== Bacillus subtilis yqgC sodA double mutant versus wild type under manganese excess: polar metabolites, negative mode ==

Wild-type Bacillus subtilis (CU1065, a strain 168 derivative) and a mutant lacking both yqgC and sodA were each exposed to 0.15 mM manganese chloride for an hour in LB. sodA encodes the manganese superoxide dismutase and shares an operon with yqgC. The double mutant is hypersensitive to manganese, and excess manganese is proposed to harm cells by mismetalating magnesium-dependent enzymes that use chorismate.

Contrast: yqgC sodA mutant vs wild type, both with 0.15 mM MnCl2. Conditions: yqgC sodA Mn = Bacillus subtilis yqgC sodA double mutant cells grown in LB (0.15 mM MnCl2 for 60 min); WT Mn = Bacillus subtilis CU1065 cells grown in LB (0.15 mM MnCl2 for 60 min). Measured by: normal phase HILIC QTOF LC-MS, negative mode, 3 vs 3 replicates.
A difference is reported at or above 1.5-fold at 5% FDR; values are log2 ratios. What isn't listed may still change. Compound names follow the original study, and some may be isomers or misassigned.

Of 68 compounds tested, 22 were higher and 22 lower in “yqgC sodA Mn” than in “WT Mn”.

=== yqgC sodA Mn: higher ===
{"name": "IMP", "log2 ratio": "+6.0"}
{"name": "Homovanillic acid", "log2 ratio": "+4.2"}
{"name": "Phenylpyruvic acid", "log2 ratio": "+4.1"}
{"name": "Xanthine", "log2 ratio": "+3.7"}
{"name": "Mannitol", "log2 ratio": "+2.8"}
{"name": "Galactitol", "log2 ratio": "+2.8"}
{"name": "cis-Aconitic acid", "log2 ratio": "+2.6"}
{"name": "Homovanillin", "log2 ratio": "+2.3"}
{"name": "Propionyl adenylate", "log2 ratio": "+2.2"}
{"name": "Glutamylcysteine", "log2 ratio": "+2.0"}
{"name": "Methylmaleic acid", "log2 ratio": "+1.6"}
{"name": "Methylmalic acid", "log2 ratio": "+1.2"}
{"name": "6-Phosphoglucono-1,5-lactone", "log2 ratio": "+0.9"}
{"name": "Sedoheptulose 7-phosphate", "log2 ratio": "+0.9"}
{"name": "2,3-Dihydroxy-2-methylpentanoic acid", "log2 ratio": "+0.8"}
{"name": "CMP", "log2 ratio": "+0.8"}
{"name": "Pantoic acid", "log2 ratio": "+0.8"}
{"name": "2,3-Dihydroxy-3-methylvaleric acid", "log2 ratio": "+0.8"}
{"name": "GMP", "log2 ratio": "+0.8"}
{"name": "Pyroglutamic acid", "log2 ratio": "+0.7"}
{"name": "Adenosine", "log2 ratio": "+0.6"}
{"name": "Deoxyguanosine", "log2 ratio": "+0.6"}

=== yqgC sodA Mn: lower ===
{"metabolite": "Asparagine", "log2 ratio": -5.4}
{"metabolite": "UDP-N-acetylglucosamine", "log2 ratio": -2.6}
{"metabolite": "Glyceric acid", "log2 ratio": -2.5}
{"metabolite": "4-Methyl-2-oxovaleric acid", "log2 ratio": -2.4}
{"metabolite": "3-Methyl-2-oxovaleric acid", "log2 ratio": -2.4}
{"metabolite": "Alanine", "log2 ratio": -2.2}
{"metabolite": "Methylcitric acid", "log2 ratio": -2.1}
{"metabolite": "Homocitric acid", "log2 ratio": -2.1}
{"metabolite": "3-Methyl-2-oxobutyric acid", "log2 ratio": -2.1}
{"metabolite": "3-Deoxy-D-arabino-heptulosonate 7-phosphate", "log2 ratio": -2.0}
{"metabolite": "N-Acetyl-2,4-diaminobutanoic acid", "log2 ratio": -1.9}
{"metabolite": "Alanyl-alanine", "log2 ratio": -1.9}
{"metabolite": "UDP-N-acetylmuramic acid", "log2 ratio": -1.7}
{"metabolite": "Arabinose", "log2 ratio": -1.4}
{"metabolite": "Aspartate 4-semialdehyde", "log2 ratio": -1.3}
{"metabolite": "AICAR", "log2 ratio": -1.2}
{"metabolite": "Phosphoenolpyruvic acid", "log2 ratio": -1.0}
{"metabolite": "Hexose", "log2 ratio": -1.0}
{"metabolite": "2'-Deoxyadenosine", "log2 ratio": -0.9}
{"metabolite": "ADP", "log2 ratio": -0.7}
{"metabolite": "Hexose bisphosphate", "log2 ratio": -0.7}
{"metabolite": "CDP", "log2 ratio": -0.7}

IMP leads the increases in the mutant, followed by homovanillic acid and phenylpyruvic acid, with xanthine also raised. Together with higher GMP, adenosine and deoxyguanosine, this points to a disturbance in purine metabolism. Asparagine, UDP-N-acetylglucosamine and the branched-chain 2-oxo acids are lower, as is the chorismate-pathway entry metabolite 3-deoxy-D-arabino-heptulosonate 7-phosphate. Mannitol and galactitol have the same mass and share one fold change, so they are likely one unresolved signal.